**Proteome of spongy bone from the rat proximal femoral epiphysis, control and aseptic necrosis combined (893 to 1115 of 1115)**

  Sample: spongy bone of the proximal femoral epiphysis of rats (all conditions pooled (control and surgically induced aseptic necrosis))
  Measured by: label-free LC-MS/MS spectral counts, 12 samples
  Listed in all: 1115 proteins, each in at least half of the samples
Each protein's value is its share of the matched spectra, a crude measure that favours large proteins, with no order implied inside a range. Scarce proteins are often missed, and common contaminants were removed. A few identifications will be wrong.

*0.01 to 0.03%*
{"gene_name": "A0ABK0L1F1", "protein": "Ig-like domain-containing protein"}
{"gene_name": "AABR07061001.1", "protein": "Ig-like domain-containing protein"}
{"gene_name": "Abhd14b", "protein": "Putative protein-lysine deacylase ABHD14B"}
{"gene_name": "Acad9", "protein": "Complex I assembly factor ACAD9, mitochondrial"}
{"gene_name": "Acap1", "protein": "Arf-GAP with coiled-coil, ANK repeat and PH domain-containing protein"}
{"gene_name": "Actr1a", "protein": "Alpha-centractin"}
{"gene_name": "Agl", "protein": "Glycogen debranching enzyme"}
{"gene_name": "Aldh3b1", "protein": "Aldehyde dehydrogenase family 3 member B1"}
{"gene_name": "Aldh7a1", "protein": "Alpha-aminoadipic semialdehyde dehydrogenase"}
{"gene_name": "Ankrd44", "protein": "Ankyrin repeat domain 44"}
{"gene_name": "Aoc3", "protein": "Amine oxidase [copper-containing] 3"}
{"gene_name": "Ap2b1", "protein": "AP-2 complex subunit beta"}
{"gene_name": "Apex1", "protein": "DNA repair nuclease/redox regulator APEX1"}
{"gene_name": "Arhgap1", "protein": "Rho GTPase activating protein 1"}
{"gene_name": "Arl6ip5", "protein": "PRA1 family protein 3"}
{"gene_name": "Asmtl", "protein": "Acetylserotonin O-methyltransferase-like"}
{"gene_name": "Atg3", "protein": "Ubiquitin-like-conjugating enzyme ATG3"}
{"gene_name": "Atl3", "protein": "Atlastin GTPase 3"}
{"gene_name": "Atp2a3", "protein": "Sarcoplasmic/endoplasmic reticulum calcium ATPase 3"}
{"gene_name": "Atp2b1/Atp2b4", "protein": "Plasma membrane calcium-transporting ATPase 1"}
{"gene_name": "Atp5mk", "protein": "ATP synthase F(0) complex subunit k, mitochondrial"}
{"gene_name": "Atp6v1c1", "protein": "V-type proton ATPase subunit C 1"}
{"gene_name": "Azgp1", "protein": "Zinc-alpha-2-glycoprotein"}
{"gene_name": "Banf1", "protein": "Barrier-to-autointegration factor"}
{"gene_name": "Basp1", "protein": "Brain abundant, membrane attached signal protein 1"}
{"gene_name": "C5", "protein": "Complement C5"}
{"gene_name": "Cald1", "protein": "Non-muscle caldesmon"}
{"gene_name": "Caprin1", "protein": "Caprin-1"}
{"gene_name": "Casp1", "protein": "Caspase-1"}
{"gene_name": "Cbr1", "protein": "Carbonyl reductase [NADPH] 1"}
{"gene_name": "Cd1d", "protein": "Antigen-presenting glycoprotein CD1d"}
{"gene_name": "Cd63", "protein": "CD63 antigen"}
{"gene_name": "Chit1", "protein": "Chitotriosidase-1"}
{"gene_name": "Chordc1", "protein": "Cysteine and histidine-rich domain-containing protein 1"}
{"gene_name": "Cilp", "protein": "Cartilage intermediate layer protein"}
{"gene_name": "Cilp2", "protein": "Cartilage intermediate layer protein 2"}
{"gene_name": "Col9a3", "protein": "Collagen type IX alpha 3 chain"}
{"gene_name": "Comt", "protein": "Catechol O-methyltransferase"}
{"gene_name": "Cops6", "protein": "COP9 signalosome complex subunit 6"}
{"gene_name": "Cr1l", "protein": "Complement component receptor 1-like protein"}
{"gene_name": "Crp", "protein": "C-reactive protein"}
{"gene_name": "Ctss", "protein": "Cathepsin S"}
{"gene_name": "Czib", "protein": "CXXC motif containing zinc binding protein"}
{"gene_name": "Ddx21", "protein": "Nucleolar RNA helicase 2"}
{"gene_name": "Edc4", "protein": "Enhancer of mRNA-decapping protein 4"}
{"gene_name": "Eif3e", "protein": "Eukaryotic translation initiation factor 3 subunit E"}
{"gene_name": "Eif3l", "protein": "Eukaryotic translation initiation factor 3 subunit L"}
{"gene_name": "Eif4e", "protein": "Eukaryotic translation initiation factor 4E"}
{"gene_name": "Eif4g1-ps1", "protein": "Eukaryotic translation initiation factor 4 gamma 1, pseudogene 1"}
{"gene_name": "Emb", "protein": "Embigin"}
{"gene_name": "ENSRNOG00000066380", "protein": "Ig-like domain-containing protein"}
{"gene_name": "Erh", "protein": "Enhancer of rudimentary homolog"}
{"gene_name": "F5", "protein": "Coagulation factor V"}
{"gene_name": "F7", "protein": "Coagulation factor VII"}
{"gene_name": "Fah", "protein": "Fumarylacetoacetase"}
{"gene_name": "Fh", "protein": "Fumarate hydratase, mitochondrial"}
{"gene_name": "Fubp1", "protein": "Far upstream element-binding protein 1"}
{"gene_name": "G3bp1", "protein": "Ras GTPase-activating protein-binding protein 1"}
{"gene_name": "Gabarapl2", "protein": "Gamma-aminobutyric acid receptor-associated protein-like 2"}
{"gene_name": "Gars1", "protein": "Glycine--tRNA ligase"}
{"gene_name": "Glyr1", "protein": "Cytokine-like nuclear factor N-PAC"}
{"gene_name": "Gstm5", "protein": "Glutathione S-transferase Mu 5"}
{"gene_name": "H2az1", "protein": "Histone H2A.Z"}
{"gene_name": "Hadh", "protein": "Hydroxyacyl-coenzyme A dehydrogenase, mitochondrial"}
{"gene_name": "Hcls1", "protein": "Hematopoietic cell specific Lyn substrate 1"}
{"gene_name": "Hint2", "protein": "Histidine triad nucleotide binding protein 2"}
{"gene_name": "Hnrnpr", "protein": "Heterogeneous nuclear ribonucleoprotein Q"}
{"gene_name": "Igfbp5", "protein": "Insulin-like growth factor-binding protein 5"}
{"gene_name": "Immt", "protein": "MICOS complex subunit Mic60"}
{"gene_name": "Inpp1", "protein": "Inositol polyphosphate 1-phosphatase"}
{"gene_name": "Ist1", "protein": "IST1 homolog"}
{"gene_name": "Itih1", "protein": "Inter-alpha-trypsin inhibitor heavy chain H1"}
{"gene_name": "Kcnab2", "protein": "Voltage-gated potassium channel subunit beta-2"}
{"gene_name": "Lamtor1", "protein": "Ragulator complex protein LAMTOR1"}
{"gene_name": "Lamtor3", "protein": "Ragulator complex protein LAMTOR3"}
{"gene_name": "Lsm4", "protein": "U6 snRNA-associated Sm-like protein LSm4"}
{"gene_name": "Luc7l2", "protein": "RNA-binding protein Luc7-like"}
{"gene_name": "Minpp1", "protein": "Multiple inositol polyphosphate phosphatase 1"}
{"gene_name": "Mob1a", "protein": "MOB kinase activator 1A"}
{"gene_name": "Mrc2", "protein": "C-type mannose receptor 2"}
{"gene_name": "Myo1f", "protein": "Myosin IF"}
{"gene_name": "Nceh1", "protein": "Neutral cholesterol ester hydrolase 1"}
{"gene_name": "Ncf4", "protein": "Neutrophil cytosol factor 4"}
{"gene_name": "Ndrg1", "protein": "Protein NDRG1"}
{"gene_name": "Ndufa8", "protein": "NADH dehydrogenase [ubiquinone] 1 alpha subcomplex subunit 8"}
{"gene_name": "Nenf", "protein": "Neudesin"}
{"gene_name": "Nit2", "protein": "Omega-amidase NIT2"}
{"gene_name": "Nudt21", "protein": "Cleavage and polyadenylation specificity factor subunit 5"}
{"gene_name": "Osbp", "protein": "Oxysterol-binding protein"}
{"gene_name": "Pdcd4", "protein": "Programmed cell death protein 4"}
{"gene_name": "Pef1", "protein": "Peflin"}
{"gene_name": "Pfdn4", "protein": "Prefoldin subunit 4"}
{"gene_name": "Pgp", "protein": "Glycerol-3-phosphate phosphatase"}
{"gene_name": "Plxdc2", "protein": "Plexin domain containing 2"}
{"gene_name": "Ppbp", "protein": "CXC chemokine RTCK1"}
{"gene_name": "Ppp1r7", "protein": "Protein phosphatase 1 regulatory subunit 7"}
{"gene_name": "Ppp3cb/Ppp3ca", "protein": "Serine/threonine-protein phosphatase 2B catalytic subunit beta isoform"}
{"gene_name": "Prkcsh", "protein": "Glucosidase 2 subunit beta"}
{"gene_name": "Psma7", "protein": "Proteasome subunit alpha type"}
{"gene_name": "Psmb9", "protein": "Proteasome subunit beta type-9"}
{"gene_name": "Psmd3", "protein": "26S proteasome non-ATPase regulatory subunit 3"}
{"gene_name": "Psmd5", "protein": "26S proteasome non-ATPase regulatory subunit 5"}
{"gene_name": "Rab1b", "protein": "Ras-related protein Rab-1B"}
{"gene_name": "Rab5b", "protein": "small monomeric GTPase"}
{"gene_name": "Rab5c", "protein": "small monomeric GTPase"}
{"gene_name": "Ranbp1", "protein": "RAN binding protein 1"}
{"gene_name": "Rars1", "protein": "Arginine--tRNA ligase, cytoplasmic"}
{"gene_name": "Raver1", "protein": "Ribonucleoprotein PTB-binding 1"}
{"gene_name": "Rps2", "protein": "Small ribosomal subunit protein uS5"}
{"gene_name": "Rtn4", "protein": "Reticulon-4"}
{"gene_name": "Sae1", "protein": "SUMO-activating enzyme subunit 1"}
{"gene_name": "Serpina4", "protein": "Serpin family A member 4"}
{"gene_name": "Sh3kbp1", "protein": "SH3 domain-containing kinase-binding protein 1"}
{"gene_name": "Shmt1", "protein": "Serine hydroxymethyltransferase"}
{"gene_name": "Slc3a2", "protein": "Amino acid transporter heavy chain SLC3A2"}
{"gene_name": "Smarcc1", "protein": "SWI/SNF related, matrix associated, actin dependent regulator of chromatin, subfamily c, member 1"}
{"gene_name": "Smu1", "protein": "WD40 repeat-containing protein SMU1"}
{"gene_name": "Snap23", "protein": "Synaptosomal-associated protein 23"}
{"gene_name": "Snrpd3", "protein": "Small nuclear ribonucleoprotein D3 polypeptide"}
{"gene_name": "Srsf3", "protein": "Serine and arginine rich splicing factor 3"}
{"gene_name": "Stat3", "protein": "Signal transducer and activator of transcription 3"}
{"gene_name": "Stx7", "protein": "Syntaxin-7"}
{"gene_name": "Tollip", "protein": "Toll-interacting protein"}
{"gene_name": "Tpd52l2", "protein": "Tumor protein D54"}
{"gene_name": "Tsg101", "protein": "Tumor susceptibility gene 101 protein"}
{"gene_name": "Tsn", "protein": "Translin"}
{"gene_name": "Twf1", "protein": "Twinfilin-1"}
{"gene_name": "Uap1l1", "protein": "UDP-N-acetylhexosamine pyrophosphorylase-like protein 1"}
{"gene_name": "Uba3", "protein": "NEDD8-activating enzyme E1 catalytic subunit"}
{"gene_name": "Vars1", "protein": "Valine--tRNA ligase"}
{"gene_name": "Vcam1", "protein": "Vascular cell adhesion protein 1"}
{"gene_name": "Vit", "protein": "Vitrin"}
{"gene_name": "Wars1", "protein": "Tryptophan--tRNA ligase, cytoplasmic"}
{"gene_name": "Zyx", "protein": "Zyxin"}

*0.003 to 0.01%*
{"gene": "A0ABK0LTQ2", "protein": "Ig-like domain-containing protein"}
{"gene": "Acp2", "protein": "Lysosomal acid phosphatase"}
{"gene": "Actl6a", "protein": "Actin-like protein 6A"}
{"gene": "Acy1a", "protein": "Aminoacylase-1A"}
{"gene": "Aebp1", "protein": "Adipocyte enhancer-binding protein 1"}
{"gene": "Ahnak2", "protein": "AHNAK nucleoprotein 2"}
{"gene": "Aifm1", "protein": "Apoptosis-inducing factor 1, mitochondrial"}
{"gene": "Aldh4a1", "protein": "Delta-1-pyrroline-5-carboxylate dehydrogenase, mitochondrial"}
{"gene": "Aldoc", "protein": "Fructose-bisphosphate aldolase C"}
{"gene": "Atg7", "protein": "Ubiquitin-like modifier-activating enzyme ATG7"}
{"gene": "Atp2a2", "protein": "Sarcoplasmic/endoplasmic reticulum calcium ATPase 2"}
{"gene": "Atp5pd", "protein": "ATP synthase peripheral stalk subunit d, mitochondrial"}
{"gene": "Cad", "protein": "Multifunctional protein CAD"}
{"gene": "Cd44", "protein": "CD44 antigen"}
{"gene": "Ceacam4", "protein": "CEA cell adhesion molecule 4"}
{"gene": "Cisd2", "protein": "CDGSH iron-sulfur domain-containing protein 2"}
{"gene": "Cnbp", "protein": "CCHC-type zinc finger nucleic acid binding protein"}
{"gene": "Cnpy3", "protein": "Protein canopy homolog 3"}
{"gene": "Crkl", "protein": "Crk-like protein"}
{"gene": "Dynlt1", "protein": "Dynein light chain Tctex-type 1"}
{"gene": "Eif2s1", "protein": "Eukaryotic translation initiation factor 2 subunit 1"}
{"gene": "Eif3f", "protein": "Eukaryotic translation initiation factor 3 subunit F"}
{"gene": "Eif4a3", "protein": "Eukaryotic initiation factor 4A-III"}
{"gene": "ENSRNOG00000069193", "protein": "Ig-like domain-containing protein"}
{"gene": "Fam98b-ps1", "protein": "Family with sequence similarity 98, member B, pseudogene 1"}
{"gene": "Fbl", "protein": "rRNA 2'-O-methyltransferase fibrillarin"}
{"gene": "Fkbp3", "protein": "peptidylprolyl isomerase"}
{"gene": "Flot2", "protein": "Flotillin-2"}
{"gene": "Fuca1", "protein": "Tissue alpha-L-fucosidase"}
{"gene": "G6pc1", "protein": "Proteasome activator complex subunit 3"}
{"gene": "Gale", "protein": "UDP-glucose 4-epimerase"}
{"gene": "Galk1", "protein": "Galactokinase"}
{"gene": "Gatd1", "protein": "Glutamine amidotransferase-like class 1 domain-containing protein 1"}
{"gene": "Gnpda1", "protein": "Glucosamine-6-phosphate isomerase"}
{"gene": "Gns", "protein": "N-acetylglucosamine-6-sulfatase"}
{"gene": "Grhpr", "protein": "Glyoxylate reductase/hydroxypyruvate reductase"}
{"gene": "Hat1", "protein": "Histone acetyltransferase type B catalytic subunit"}
{"gene": "Hemgn", "protein": "Hemogen"}
{"gene": "Hspa1a/Hspa1b", "protein": "Heat shock 70 kDa protein 1A"}
{"gene": "Impdh1", "protein": "Inosine-5'-monophosphate dehydrogenase 1"}
{"gene": "Ipo7", "protein": "Importin 7"}
{"gene": "Kif5b", "protein": "Kinesin-1 heavy chain"}
{"gene": "Lcn12", "protein": "Complement C8 gamma chain"}
{"gene": "Lgalsl", "protein": "Galectin"}
{"gene": "Lsm2", "protein": "U6 snRNA-associated Sm-like protein LSm2"}
{"gene": "Man2c1", "protein": "Alpha-mannosidase 2C1"}
{"gene": "Mcm5", "protein": "DNA replication licensing factor MCM5"}
{"gene": "Me1", "protein": "NADP-dependent malic enzyme"}
{"gene": "Mki67", "protein": "Marker of proliferation Ki-67"}
{"gene": "Mydgf", "protein": "Myeloid-derived growth factor"}
{"gene": "Nampt", "protein": "Nicotinamide phosphoribosyltransferase"}
{"gene": "Ndufa4", "protein": "Cytochrome c oxidase subunit NDUFA4"}
{"gene": "Ndufv2", "protein": "NADH dehydrogenase [ubiquinone] flavoprotein 2, mitochondrial"}
{"gene": "Nln", "protein": "Neurolysin, mitochondrial"}
{"gene": "Npc2", "protein": "NPC intracellular cholesterol transporter 2"}
{"gene": "Olfm4", "protein": "Olfactomedin 4"}
{"gene": "Omd", "protein": "Osteomodulin"}
{"gene": "Pdlim7", "protein": "PDZ and LIM domain protein 7"}
{"gene": "Pfdn1", "protein": "Prefoldin subunit 1"}
{"gene": "Picalm", "protein": "Phosphatidylinositol-binding clathrin assembly protein"}
{"gene": "Psat1", "protein": "Phosphoserine aminotransferase"}
{"gene": "Psmb4", "protein": "Proteasome subunit beta type-4"}
{"gene": "Psmd9", "protein": "26S proteasome non-ATPase regulatory subunit 9"}
{"gene": "Purb", "protein": "Transcriptional regulator protein Pur-beta"}
{"gene": "Qsox1", "protein": "Sulfhydryl oxidase 1"}
{"gene": "Rab44", "protein": "RAB44, member RAS oncogene family"}
{"gene": "Rab8b", "protein": "Ras-related protein Rab-8B"}
{"gene": "Reep5", "protein": "Receptor expression-enhancing protein 5"}
{"gene": "Rpl11", "protein": "Large ribosomal subunit protein uL5"}
{"gene": "Rpl4", "protein": "Large ribosomal subunit protein uL4"}
{"gene": "Rps28", "protein": "Small ribosomal subunit protein eS28"}
{"gene": "Sars1", "protein": "Serine--tRNA ligase, cytoplasmic"}
{"gene": "Scp2", "protein": "Sterol carrier protein 2"}
{"gene": "Sec22b", "protein": "Vesicle-trafficking protein SEC22b"}
{"gene": "Septin8", "protein": "Septin-8"}
{"gene": "Septin9", "protein": "Septin-9"}
{"gene": "Sirt2", "protein": "NAD-dependent protein deacetylase sirtuin-2"}
{"gene": "Srpx", "protein": "Sushi repeat-containing protein SRPX"}
{"gene": "Tbca", "protein": "Tubulin-specific chaperone A"}
{"gene": "Tcerg1", "protein": "Transcription elongation regulator 1"}
{"gene": "Tpr", "protein": "Nucleoprotein TPR"}
{"gene": "Trmt112", "protein": "Multifunctional methyltransferase subunit TRM112-like protein"}
{"gene": "Txn2", "protein": "Thioredoxin, mitochondrial"}
{"gene": "Txndc12", "protein": "Thioredoxin domain-containing protein 12"}
{"gene": "Ube2m", "protein": "Charged multivesicular body protein 2A"}
{"gene": "Ufc1", "protein": "Ubiquitin-fold modifier-conjugating enzyme 1"}
{"gene": "Ufd1", "protein": "Ubiquitin recognition factor in ER-associated degradation protein 1"}
{"gene": "Vdac3", "protein": "Non-selective voltage-gated ion channel VDAC3"}
{"gene": "Vps29", "protein": "Vacuolar protein sorting-associated protein 29"}